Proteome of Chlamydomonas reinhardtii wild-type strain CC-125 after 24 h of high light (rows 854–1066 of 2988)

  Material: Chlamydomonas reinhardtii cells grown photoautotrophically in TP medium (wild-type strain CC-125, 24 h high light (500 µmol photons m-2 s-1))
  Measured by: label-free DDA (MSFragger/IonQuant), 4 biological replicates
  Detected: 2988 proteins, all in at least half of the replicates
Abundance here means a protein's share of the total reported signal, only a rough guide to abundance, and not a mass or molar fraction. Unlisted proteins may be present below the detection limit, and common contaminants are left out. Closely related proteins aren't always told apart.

symbol,protein name,amount (%)
PCN1,Proliferating cell nuclear antigen homolog___(1 of 1) K04802 - proliferating cell nuclear antigen (PCNA),0.016
PBD1,"20S proteasome beta subunit D, type 2___(1 of 1) K02734 - 20S proteasome subunit beta 4 (PSMB2)",0.016
CHLRE_02g115950v5,"(1 of 3) 3.2.1.39 - Glucan endo-1,3-beta-D-glucosidase / Laminarinase",0.016
POA3,20S proteasome alpha subunit C___(1 of 1) K02728 - 20S proteasome subunit alpha 3 (PSMA4),0.016
CHLRE_17g726850v5,"Similar to Sjogren Syndrome Antigen A2___(1 of 3) K11089 - 60 kDa SS-A/Ro ribonucleoprotein (TROVE2, SSA2)",0.016
PETF,"Ferredoxin, chloroplastic",0.016
MSRA4,,0.016
REF1,"RNA Export Factor___(1 of 1) K12881 - THO complex subunit 4 (THOC4, ALY)",0.016
GUN4,"Tetrapyrrole-binding protein, chloroplast precursor___(1 of 1) PTHR34800:SF1 - TETRAPYRROLE-BINDING PROTEIN, CHLOROPLASTIC",0.016
CHLRE_10g428200v5,(1 of 1) PTHR24012:SF492 - HETEROGENEOUS NUCLEAR RIBONUCLEOPROTEIN A0,0.016
SCLA1,Succinyl-CoA ligase alpha chain___(1 of 1) K01899 - succinyl-CoA synthetase alpha subunit (LSC1),0.016
FAP237,"Flagellar Associated Protein 237___(1 of 1) PTHR10900:SF77 - PROTEIN F26E4.7, ISOFORM A",0.016
NUOP4,NADH:ubiquinone oxidoreductase 9 kDa subunit,0.016
GOX1,Glyoxal oxidase 1___(1 of 20) PTHR32208:SF21 - F10A5.18,0.016
ZDS1,"Zeta-carotene desaturase___(1 of 1) 1.3.5.6 - 9,9'-di-cis-zeta-carotene desaturase / Zeta-carotene desaturase",0.016
CCP2,,0.016
FAD6,"Omega-6-fatty acid desaturase, chloroplast isoform___(1 of 1) K10255 - omega-6 fatty acid desaturase (delta-12 desaturase) (FAD6, desA)",0.016
RPN9,"26S proteasome regulatory subunit___(1 of 1) K03039 - 26S proteasome regulatory subunit N9 (PSMD13, RPN9)",0.016
CHLRE_02g141550v5,(1 of 1) PTHR23327//PTHR23327:SF12 - RING FINGER PROTEIN 127 // ATP-DEPENDENT PROTEASE LA DOMAIN-CONTAINING PROTEIN,0.015
UBC2,E2 Ubiquitin conjugating enzyme___(1 of 1) PTHR24067//PTHR24067:SF46 - UBIQUITIN-CONJUGATING ENZYME E2 // LD28904P,0.015
PBB1,"20S proteasome beta subunit B, type beta 2___(1 of 1) K02739 - 20S proteasome subunit beta 2 (PSMB7)",0.015
NSG1,Nitrogen-starvation/gametogenesis expressed protein,0.015
NOP10,"Nucleolar protein, Structural Component of H/ACA snoRNPs___(1 of 1) K11130 - H/ACA ribonucleoprotein complex subunit 3 (NOP10, NOLA3)",0.015
PURB,"Adenylosuccinate lyase___(1 of 1) K01756 - adenylosuccinate lyase (purB, ADSL)",0.015
CHLRE_12g495650v5,(1 of 2) PTHR19847 - WD40 REPEAT PROTEIN,0.015
ATP6,Mitochondrial F1F0 ATP synthase subunit 6___(1 of 1) PTHR11410//PTHR11410:SF0 - ATP SYNTHASE SUBUNIT A // ATP SYNTHASE SUBUNIT A,0.015
CHLRE_09g406600v5,unknown protein//,0.015
CAM8,Calmodulin-like protein___(1 of 10) K02183 - calmodulin (CALM),0.015
CHLRE_03g181200v5,(1 of 1) K01969 - 3-methylcrotonyl-CoA carboxylase beta subunit (E6.4.1.4B),0.015
GDH2,Glutamate dehydrogenase___(1 of 2) 1.4.1.3,0.015
PEPC2,Phosphoenolpyruvate carboxylase___(1 of 2) K01595 - phosphoenolpyruvate carboxylase (ppc),0.015
CHLRE_16g689087v5,related to reticulon___(1 of 1) PTHR10994//PTHR10994:SF71 - RETICULON // RETICULON-LIKE PROTEIN B3,0.015
ATPVD2,"Vacuolar ATP synthase subunit D___(1 of 1) K02149 - V-type H+-transporting ATPase subunit D (ATPeV1D, ATP6M)",0.015
CHLRE_10g439700v5,RRM domain-containing protein,0.015
ADK4,Adenylate kinase___(1 of 1) PTHR23359//PTHR23359:SF99 - NUCLEOTIDE KINASE // SUBFAMILY NOT NAMED,0.015
PCR1,Pyrroline-5-carboxylate reductase___(1 of 1) 1.5.1.2 - Pyrroline-5-carboxylate reductase / P5CR,0.015
CHLRE_03g199647v5,"Eukaryotic translation initiation factor 4A3___(1 of 1) K13025 - ATP-dependent RNA helicase (EIF4A3, FAL1)",0.015
EFG12,Putative organellar translation elongation factor EFG/EF2___(1 of 1) PTHR23115:SF165 - TYPA-LIKE TRANSLATION ELONGATION FACTOR SVR3-RELATED,0.015
EIF3F,"Eukaryotic translation initiation factor 3, subunit F___(1 of 1) K03249 - translation initiation factor 3 subunit F (EIF3F)",0.015
CHLRE_01g016900v5,(1 of 1) PF14347 - Domain of unknown function (DUF4399) (DUF4399),0.015
NAP1,Novel Actin Protein___(1 of 8) PTHR11937 - ACTIN,0.015
GAL1,Galactose kinase___(1 of 1) 2.7.1.6 - Galactokinase,0.015
CHLRE_10g447100v5,"(1 of 2) K15414 - complement component 1 Q subcomponent-binding protein, mitochondrial (C1QBP)",0.015
EIF5B3,"Eukaryotic translation initiation factor 2, beta subunit___(1 of 1) K03238 - translation initiation factor 2 subunit 2 (EIF2S2)",0.015
CHLRE_09g402775v5,(1 of 1) PF02656//PF03105//PF09359 - Domain of unknown function (DUF202) (DUF202) // SPX domain (SPX) // VTC domain (VTC),0.015
ULP1,//unknown protein//,0.015
CHLRE_17g742200v5,(1 of 1) PTHR22870//PTHR22870:SF220 - REGULATOR OF CHROMOSOME CONDENSATION // RCC1 AND BTB DOMAIN-CONTAINING PROTEIN 2,0.015
CHLRE_01g007600v5,(1 of 2) 5.5.1.6 - Chalcone isomerase / Chalcone--flavanone isomerase,0.015
CHLRE_14g619133v5,"(1 of 1) K00234 - succinate dehydrogenase (ubiquinone) flavoprotein subunit (SDHA, SDH1)",0.015
CHLRE_16g651923v5,(1 of 1) PTHR10668//PTHR10668:SF5 - PHYTOENE DEHYDROGENASE // BIOGENESIS OF LYSOSOME-RELATED ORGANELLES COMPLEX 1 SUBUNIT 2,0.015
UGP1,"UDP-glucose pyrophosphorylase___(1 of 1) K00963 - UTP--glucose-1-phosphate uridylyltransferase (UGP2, galU, galF)",0.015
FAP12,Lipase Domain Flagellar Associated Protein 12___(1 of 1) 3.1.1.34//3.1.1.79 - Lipoprotein lipase / Diglyceride lipase // Hormone-sensitive lipase / HSL,0.015
POA6,20S proteasome alpha subunit F___(1 of 1) K02725 - 20S proteasome subunit alpha 6 (PSMA1),0.015
CHLRE_16g657350v5,(1 of 4) PTHR24343//PTHR24343:SF167 - SERINE/THREONINE KINASE // SUBFAMILY NOT NAMED,0.015
CHLRE_13g602350v5,(1 of 1) K01609 - indole-3-glycerol phosphate synthase (trpC),0.015
EBP1,"Microtubule plus-end binding protein EB1___(1 of 1) K10436 - microtubule-associated protein, RP/EB family (MAPRE)",0.015
FLVA,thylakoid flavodiiron protein___(1 of 2) 1.5.3.22 - Coenzyme F420H(2) oxidase,0.015
CHLRE_16g672300v5,High mobility group protein___(1 of 1) PTHR13711//PTHR13711:SF182 - SWI/SNF-RELATED CHROMATIN BINDING PROTEIN // SUBFAMILY NOT NAMED,0.015
CIS2,"Citrate synthase, glyoxysomal/microbody form___(1 of 1) PTHR11739:SF4 - CITRATE SYNTHASE, PEROXISOMAL",0.015
SUFD1,Iron-sulfur cluster assembly protein___(1 of 1) K09015 - Fe-S cluster assembly protein SufD (sufD),0.015
SUFB,"Iron-sulfur cluster assembly protein___(1 of 1) PTHR30508:SF1 - UPF0051 PROTEIN ABCI8, CHLOROPLASTIC-RELATED",0.015
RLI1,"Fe-S ABC transporter___(1 of 1) K06174 - ATP-binding cassette, sub-family E, member 1 (ABCE1)",0.015
GLC2B,Glucosidase IIb___(1 of 1) K08288 - protein kinase C substrate 80K-H (PRKCSH),0.015
CLPR1,inactive subunit of chloroplast ClpP complex___(1 of 2) PTHR10381//PTHR10381:SF18 - ATP-DEPENDENT CLP PROTEASE PROTEOLYTIC SUBUNIT // SUBFAMILY NOT NAMED,0.015
COPE1,"Epsilon subunit of COP-I complex___(1 of 1) K17268 - coatomer protein complex, subunit epsilon (COPE)",0.015
CHLRE_02g095137v5,(1 of 1) 1.2.7.1 - Pyruvate synthase / Pyruvic-ferredoxin oxidoreductase,0.015
CHLRE_17g712300v5,unknown protein//,0.015
Cre08.g364650.t1.1,(1 of 3) 6.1.1.10 - Methionine--tRNA ligase / MetRS,0.015
DAAK1,"ODA5-Associated Adenylate Kinase___(1 of 1) PTHR23359//PTHR23359:SF70 - NUCLEOTIDE KINASE // ADENYLATE KINASE-1, ISOFORM B",0.015
DNJ8,DnaJ-like protein___(1 of 1) K09523 - DnaJ homolog subfamily C member 3 (DNAJC3),0.015
CHLRE_03g151650v5,S-adenosyl-L-methionine-dependent methyltransferase___(1 of 15) PTHR14614 - HEPATOCELLULAR CARCINOMA-ASSOCIATED ANTIGEN,0.015
PFK1,"Phosphofructokinase___(1 of 3) K00850 - 6-phosphofructokinase 1 (pfkA, PFK)",0.014
NHP2,"Nucleolar protein, Small subunit of H/ACA snoRNPs___(1 of 1) PTHR23105//PTHR23105:SF61 - RIBOSOMAL PROTEIN L7AE FAMILY MEMBER // SUBFAMILY NOT NAMED",0.014
CHLRE_02g110350v5,(1 of 18) PTHR10774 - EXTENDED SYNAPTOTAGMIN-RELATED,0.014
NDA3,Mitochondrial NADH dehydrogenase___(1 of 1) PTHR22912:SF180 - 3-PHENYLPROPIONATE/CINNAMIC ACID DIOXYGENASE FERREDOXIN--NAD(+) REDUCTASE COMPONENT,0.014
CHLRE_17g697650v5,(1 of 1) K01354 - oligopeptidase B (ptrB),0.014
TRXz,"thioredoxin-related protein___(1 of 1) PTHR10438//PTHR10438:SF276 - THIOREDOXIN // THIOREDOXIN-LIKE PROTEIN CITRX, CHLOROPLASTIC",0.014
CHLRE_01g045100v5,unknown protein//,0.014
CHLRE_06g293582v5,"(1 of 1) PTHR11946//PTHR11946:SF51 - ISOLEUCYL, LEUCYL, TYROSYL, VALYL AND METHIONYL-TRNA SYNTHETASES // LEUCINE--TRNA LIGASE, CYTOPLASMIC",0.014
CHLRE_11g467400v5,unknown protein//,0.014
WHI,"Whirly domain protein___(1 of 1) PTHR31745//PTHR31745:SF1 - FAMILY NOT NAMED // SINGLE-STRANDED DNA-BINDING PROTEIN WHY2, MITOCHONDRIAL",0.014
CHLRE_07g326950v5,"(1 of 2) K15437 - aminoacyl tRNA synthase complex-interacting multifunctional protein 1 (AIMP1, ARC1)",0.014
SMP2,"Small nuclear ribonucleoprotein SmG___(1 of 1) K11099 - small nuclear ribonucleoprotein G (SNRPG, SMG)",0.014
POA4,20S proteasome alpha subunit D___(1 of 1) K02731 - 20S proteasome subunit alpha 4 (PSMA7),0.014
CPLD10,HCF173 homolog___(1 of 1) PTHR10366//PTHR10366:SF343 - NAD DEPENDENT EPIMERASE/DEHYDRATASE // SUBFAMILY NOT NAMED,0.014
CGL43,Putative RNA binding protein with S1 domain___(1 of 2) PTHR23270 - PROGRAMMED CELL DEATH PROTEIN 11 PRE-RRNA PROCESSING PROTEIN RRP5,0.014
CHLRE_08g375550v5,Methyltransferase type 11 domain-containing protein,0.014
CHLRE_08g376100v5,"Inositol-phosphate phosphatase___(1 of 1) PTHR20854:SF5 - 3'(2'),5'-BISPHOSPHATE NUCLEOTIDASE 1",0.014
CHLRE_03g176100v5,"(1 of 1) K18732 - SAP domain-containing ribonucleoprotein (SARNP, CIP29, THO1)",0.014
FAP358,Flagellar Associated Protein 358___(1 of 2) PTHR24353:SF37 - PROTEIN KINASE DC1-RELATED,0.014
SPS1,Spermine synthase___(1 of 1) K18787 - thermospermine synthase (ACL5),0.014
ATPVD1,"Vacuolar ATP synthase subunit D___(1 of 1) K02146 - V-type H+-transporting ATPase subunit d (ATPeV0D, ATP6D)",0.014
CHLRE_09g392500v5,unknown protein//,0.014
CHLRE_12g498950v5,unknown protein//,0.014
NFS1,"Cysteine desulfurase___(1 of 1) PTHR11601:SF34 - CYSTEINE DESULFURASE, MITOCHONDRIAL",0.014
CHLRE_17g734548v5,Pyruvate phosphate dikinase___(1 of 1) 2.7.11.32//2.7.9.1,0.014
CHLRE_03g196900v5,(1 of 1) PTHR10809//PTHR10809:SF6 - VESICLE-ASSOCIATED MEMBRANE PROTEIN-ASSOCIATED PROTEIN // AT11025P-RELATED,0.014
GUK2,Guanylate kinase___(1 of 1) PTHR23117//PTHR23117:SF13 - GUANYLATE KINASE-RELATED // GUANYLATE KINASE,0.014
CHLRE_12g517100v5,(1 of 2) 5.5.1.6 - Chalcone isomerase / Chalcone--flavanone isomerase,0.014
SECA1,Chloroplast-associated SecA protein___(1 of 1) K03070 - preprotein translocase subunit SecA (secA),0.014
CHLRE_14g623000v5,Uncharacterized protein,0.014
PYR2,Aspartate carbamoyltransferase___(1 of 1) 2.1.3.2 - Aspartate carbamoyltransferase / Carbamylaspartotranskinase,0.014
ARG7,Argininosuccinate lyase___(1 of 1) 4.3.2.1 - Argininosuccinate lyase / Omega-N-(L-arginino)succinate arginine-lyase,0.014
RPN11,"26S proteasome regulatory subunit___(1 of 1) K03030 - 26S proteasome regulatory subunit N11 (PSMD14, RPN11, POH1)",0.014
CHLRE_13g567850v5,"(1 of 1) K11128 - H/ACA ribonucleoprotein complex subunit 1 (GAR1, NOLA1)",0.014
HEL31,DEAD/DEAH box helicase___(1 of 1) K18655 - ATP-dependent RNA helicase DDX19/DBP5,0.014
CHLRE_11g467547v5,(1 of 1) PTHR11451:SF37 - PROTEIN EARS-1,0.014
PKL1,Protein Phosphatase 1 beta___(1 of 1) PTHR11668//PTHR11668:SF252 - SERINE/THREONINE PROTEIN PHOSPHATASE // SERINE/THREONINE-PROTEIN PHOSPHATASE BSL2-RELATED,0.014
TRXH1,"Thioredoxin h2, cytosolic___(1 of 8) K03671 - thioredoxin 1 (trxA)",0.014
CPLD18,Conserved in the Plant Lineage and Diatoms___(1 of 2) PTHR33471:SF5 - EXPRESSED PROTEIN,0.014
CHLRE_16g688050v5,(1 of 1) PTHR32091//PTHR32091:SF0 - FAMILY NOT NAMED // EUKARYOTIC INITIATION FACTOR 4B-RELATED,0.014
TSG2,Glycyl-tRNA synthetase___(1 of 1) K14164 - glycyl-tRNA synthetase (glyQS),0.014
ycf4,Photosystem I assembly protein Ycf4,0.014
CHLRE_11g467773v5,unknown protein//,0.014
HEL65,"DEAD box ATP-dependent RNA helicase___(1 of 1) PTHR24031:SF155 - DEAD-BOX ATP-DEPENDENT RNA HELICASE 3, CHLOROPLASTIC",0.013
RPN12,"26S proteasome regulatory subunit___(1 of 1) K03031 - 26S proteasome regulatory subunit N12 (PSMD8, RPN12)",0.013
CHLRE_06g279850v5,Putative dehydrogenase___(1 of 1) PTHR14194//PTHR14194:SF78 - NITROGEN METABOLIC REGULATION PROTEIN NMR-RELATED // SUBFAMILY NOT NAMED,0.013
HIS1,N-5-phosphoribosyl-ATP transferase___(1 of 1) 2.4.2.17 - ATP phosphoribosyltransferase / Phosphoribosyl-ATP pyrophosphorylase,0.013
PRPL31,"Chloroplast ribosomal protein L31___(1 of 1) K02909 - large subunit ribosomal protein L31 (RP-L31, rpmE)",0.013
CHLRE_01g007700v5,(1 of 1) 3.4.11.1//3.4.11.5 - Leucyl aminopeptidase / Peptidase S // Prolyl aminopeptidase / Proline iminopeptidase,0.013
GRX6,,0.013
TIC22,"22 kDa translocon at the inner membrane of chloroplasts___(1 of 1) PTHR33926//PTHR33926:SF2 - FAMILY NOT NAMED // PROTEIN TIC 22, CHLOROPLASTIC",0.013
CHLRE_04g213250v5,(1 of 4) 3.4.11.14 - Cytosol alanyl aminopeptidase / Soluble alanyl aminopeptidase,0.013
RPN6,"26S proteasome regulatory subunit___(1 of 1) K03036 - 26S proteasome regulatory subunit N6 (PSMD11, RPN6)",0.013
AP1B1,Beta1-Adaptin___(1 of 1) K12392 - AP-1 complex subunit beta-1 (AP1B1),0.013
HCP2,Hybrid-cluster protein___(1 of 4) 1.7.99.1 - Hydroxylamine reductase / Hydroxylamine (acceptor) reductase,0.013
PHC65,Pherophorin-chlamydomonas homolog 65___(1 of 2) PF00059//PF12499 - Lectin C-type domain (Lectin_C) // Pherophorin (DUF3707),0.013
AAP1,Aspartyl aminopeptidase-like protein___(1 of 1) 3.4.11.21 - Aspartyl aminopeptidase,0.013
CHLRE_12g533100v5,(1 of 2) PF07452 - CHRD domain (CHRD),0.013
NUOB14,NADH:ubiquinone oxidoreductase B14 subunit___(1 of 1) K03950 - NADH dehydrogenase (ubiquinone) 1 alpha subcomplex subunit 6 (NDUFA6),0.013
CHLRE_12g499800v5,unknown protein//,0.013
FAP186,Flagellar Associated Protein 186___(1 of 3) PTHR15629 - SH3YL1 PROTEIN,0.013
CHLRE_03g193950v5,"Ferredoxin Thioredoxin Reductase, catalytic chain___(1 of 1) 1.8.7.2 - Ferredoxin:thioredoxin reductase",0.013
OGD1,"2-oxoglutarate dehydrogenase, E1 subunit___(1 of 1) 1.2.4.2",0.013
CHLRE_06g292500v5,Uncharacterized protein,0.013
RPP1,Large ribosomal subunit protein P1,0.013
CHLRE_12g549852v5,(1 of 2) KOG1611 - Predicted short chain-type dehydrogenase,0.013
CHLRE_09g395650v5,(1 of 2) PF13806 - Rieske-like [2Fe-2S] domain (Rieske_2),0.013
Cre03.g156600.t1.2,"(1 of 1) PTHR13343//PTHR13343:SF14 - CREG1 PROTEIN // GENOMIC DNA, CHROMOSOME 3, P1 CLONE: MXL8",0.013
CHLRE_09g397549v5,(1 of 1) PF06972 - Protein of unknown function (DUF1296) (DUF1296),0.013
CHLRE_13g577900v5,(1 of 1) PF13865 - C-terminal duplication domain of Friend of PRMT1 (FoP_duplication),0.013
CIM40,possible chloroplast protein translocon component Tic40,0.013
CHLRE_10g434200v5,unknown protein//,0.013
CHLRE_07g345500v5,(1 of 1) PF13875 - Domain of unknown function (DUF4202) (DUF4202),0.013
CHLRE_06g278098v5,Methylcrotonoyl-CoA carboxylase alpha subunit___(1 of 2) 6.4.1.4 - Methylcrotonoyl-CoA carboxylase / Methylcrotonyl-CoA carboxylase,0.013
CHLRE_09g402450v5,(1 of 1) 3.6.4.8 - Proteasome ATPase / RP triple-A protein,0.013
ANK29,Uncharacterized protein,0.013
HCP3,Hybrid-cluster protein___(1 of 4) 1.7.99.1 - Hydroxylamine reductase / Hydroxylamine (acceptor) reductase,0.013
COPZ1,Zeta subunit of COP-I complex___(1 of 1) PTHR11043//PTHR11043:SF0 - ZETA-COAT PROTEIN // COATOMER SUBUNIT ZETA-RELATED,0.013
MAPK6,Mitogen-Activated Protein Kinase 6___(1 of 3) K04371 - mitogen-activated protein kinase 1/3 (MAPK1_3),0.013
AST1,"Aspartate aminotransferase___(1 of 1) K14454 - aspartate aminotransferase, cytoplasmic (GOT1)",0.013
RPN1,"26S proteasome regulatory subunit___(1 of 1) K03028 - 26S proteasome regulatory subunit N1 (PSMD2, RPN1)",0.013
RPT1,"26S proteasome regulatory subunit___(1 of 1) K03061 - 26S proteasome regulatory subunit T1 (PSMC2, RPT1)",0.013
PYR7,CTP synthase___(1 of 1) 6.3.4.2 - CTP synthase (glutamine hydrolyzing) / UTP--ammonia ligase,0.013
CDPK9,Calcium/calmodulin-dependent protein kinase___(1 of 6) PTHR24349:SF23 - MAP KINASE-ACTIVATED PROTEIN KINASE 5,0.013
FKB18,"peptidyl-prolyl cis-trans isomerase, FKBP-type___(1 of 1) PTHR10516:SF319 - PEPTIDYL-PROLYL CIS-TRANS ISOMERASE FKBP18, CHLOROPLASTIC",0.013
CHLRE_07g349200v5,unknown protein//,0.013
LCI9,"Low-CO2-inducible protein___(1 of 5) 3.2.1.3 - Glucan 1,4-alpha-glucosidase / Lysosomal alpha-glucosidase",0.013
CHLRE_03g158800v5,(1 of 1) 3.1.2.12 - S-formylglutathione hydrolase,0.013
NTRC1,NADPH-dependent thioredoxin reductase___(1 of 1) PTHR22912:SF48 - NADPH-DEPENDENT THIOREDOXIN REDUCTASE 3,0.013
CHLRE_03g177500v5,(1 of 2) K17279 - receptor expression-enhancing protein 5/6 (REEP5_6),0.013
CHLRE_12g494350v5,(1 of 1) PTHR10766//PTHR10766:SF54 - TRANSMEMBRANE 9 SUPERFAMILY PROTEIN // ENDOMEMBRANE FAMILY PROTEIN 70,0.013
YPTC5,GTP-binding protein YPTC5,0.013
CGL52,Uncharacterized protein,0.012
CHLRE_12g532100v5,unknown protein//,0.012
BTA1,"Diacylglyceryl-N,N,N-trimethylhomoserine synthesis protein___(1 of 1) K13621 - betaine lipid synthase (BTA1)",0.012
CHLRE_12g558600v5,unknown protein//,0.012
SEC31,COP-II coat subunit___(1 of 1) K14005 - protein transport protein SEC31 (SEC31),0.012
RPT5,"26S proteasome regulatory subunit___(1 of 1) K03065 - 26S proteasome regulatory subunit T5 (PSMC3, RPT5)",0.012
ATPVC,"Vacuolar ATP synthase subunit C___(1 of 1) K02148 - V-type H+-transporting ATPase subunit C (ATPeV1C, ATP6C)",0.012
CHLRE_02g097550v5,(1 of 1) PTHR12532:SF0 - TRANSCRIPTIONAL REGULATORY PROTEIN HAH1-RELATED,0.012
CDJ1,Chloroplast DnaJ-like protein___(1 of 1) PTHR24078:SF315 - MOLECULAR CHAPERONE DNAJ,0.012
CAG3,"Gamma carbonic anhydrase___(1 of 1) PTHR13061:SF11 - GAMMA CARBONIC ANHYDRASE 1, MITOCHONDRIAL-RELATED",0.012
CHLRE_09g408300v5,unknown protein//,0.012
TSL1,"Leucyl-tRNA synthetase___(1 of 1) PTHR11946:SF7 - LEUCINE--TRNA LIGASE, MITOCHONDRIAL-RELATED",0.012
LCI11B,"Low-CO2-inducible membrane protein___(1 of 10) PF01062 - Bestrophin, RFP-TM, chloride channel (Bestrophin)",0.012
CHLRE_16g696000v5,Uncharacterized protein,0.012
GSK3,Glycogen Synthase Kinase 3___(1 of 1) K03083 - glycogen synthase kinase 3 beta (GSK3B),0.012
PRORS1,"organellar class II (G, H, P and S) aminoacyl tRNA synthetase___(1 of 1) PTHR11451//PTHR11451:SF6 - TRNA SYNTHETASE-RELATED // SUBFAMILY NOT NAMED",0.012
CHLRE_12g501550v5,unknown protein//,0.012
CHLRE_14g624201v5,"(1 of 1) PTHR10438:SF247 - THIOREDOXIN-LIKE PROTEIN CDSP32, CHLOROPLASTIC",0.012
GOX17,Glyoxal oxidase 17___(1 of 6) 1.1.3.9 - Galactose oxidase / Beta-galactose oxidase,0.012
CHLRE_12g551900v5,Uncharacterized protein,0.012
MAGOH,Mago nashi component of the Exon Junction Complex___(1 of 1) K12877 - protein mago nashi (MAGOH),0.012
RAB5,RAB-like GTP-Binding Protein___(1 of 1) K07889 - Ras-related protein Rab-5C (RAB5C),0.012
ERF1,"Eukaryotic release factor___(1 of 1) K03265 - peptide chain release factor subunit 1 (ETF1, ERF1)",0.012
CHLRE_12g544050v5,(1 of 2) KOG0145 - RNA-binding protein ELAV/HU (RRM superfamily),0.012
RBO2,Respiratory burst oxidase___(1 of 2) 1.6.3.1 - NAD(P)H oxidase (H(2)O(2)-forming) / Thyroid oxidase 2,0.012
DRP2,"Dynamin-related GTPase, involved in circadian rhythms___(1 of 1) K01528 - dynamin GTPase (DNM)",0.012
PRX5,"Peroxiredoxin, type II___(1 of 2) PTHR10430//PTHR10430:SF16 - PEROXIREDOXIN // PEROXIREDOXIN-5, MITOCHONDRIAL",0.012
TOC75,,0.012
CHLRE_12g524400v5,(1 of 1) PTHR11977//PTHR11977:SF16 - VILLIN // VILLIN-LIKE PROTEIN QUAIL,0.012
RPN2,"26S proteasome regulatory subunit___(1 of 1) K03032 - 26S proteasome regulatory subunit N2 (PSMD1, RPN2)",0.012
CHLRE_06g261800v5,Prephenate dehydratase___(1 of 1) 4.2.1.91 - Arogenate dehydratase / Carboxycyclohexadienyl dehydratase,0.012
RPL7AE,"Cytosolic 80S ribosomal protein L7ae___(1 of 1) K12845 - U4/U6 small nuclear ribonucleoprotein SNU13 (SNU13, NHP2L)",0.012
CHLRE_05g245158v5,(1 of 4) 3.6.3.16 - Arsenite-transporting ATPase / Arsenite-translocating ATPase,0.012
CHLRE_16g688302v5,Uncharacterized protein,0.012
CHLRE_16g674800v5,unknown protein//,0.012
ARS11,Arylsulfatase___(1 of 19) 3.1.6.1 - Arylsulfatase / Sulfatase,0.012
SDH2,"Iron-sulfur subunit of mitochondrial succinate dehydrogenase___(1 of 1) K00235 - succinate dehydrogenase (ubiquinone) iron-sulfur subunit (SDHB, SDH2)",0.012
CHLRE_17g696250v5,(1 of 2) K03260 - translation initiation factor 4G (EIF4G),0.012
CHLRE_14g626750v5,"(1 of 6) PTHR14154//PTHR14154:SF5 - UPF0041 BRAIN PROTEIN 44-RELATED // EARLY LIGHT-INDUCED PROTEIN 1, CHLOROPLASTIC-RELATED",0.012
PDI4,Protein disulfide isomerase___(1 of 1) PTHR18929:SF38 - PROTEIN DISULFIDE-ISOMERASE A6,0.012
PFD2,"Prefoldin molecular chaperone, subunit 2___(1 of 1) K09549 - prefoldin subunit 2 (PFDN2)",0.012
CHLRE_01g014000v5,unknown protein//,0.012
CYB1,Cytochrome b5 flavohemoprotein___(1 of 4) PTHR19359 - CYTOCHROME B5,0.012
CHLRE_11g467778v5,"(1 of 1) K00761 - uracil phosphoribosyltransferase (upp, UPRT)",0.012
DEG11,"Deg protease___(1 of 3) PTHR22939:SF81 - PROTEASE DO-LIKE 1, CHLOROPLASTIC",0.012
CHLRE_03g182050v5,"(1 of 2) PTHR24096:SF221 - PROTEIN ACS-13, ISOFORM C",0.012
SOM4,S-adenosyl-L-methionine-dependent O-methyltransferase___(1 of 4) PTHR13600:SF12 - LEUCINE CARBOXYL METHYLTRANSFERASE,0.012
TRPA1,Tryptophan synthetase alpha subunit___(1 of 1) 4.1.2.8//4.2.1.20 - Indole-3-glycerol-phosphate lyase / TSA // Tryptophan synthase / Tryptophan synthetase,0.012
CHLRE_07g334900v5,unknown protein//,0.012
RPN7,"26S proteasome regulatory subunit___(1 of 1) K03037 - 26S proteasome regulatory subunit N7 (PSMD6, RPN7)",0.011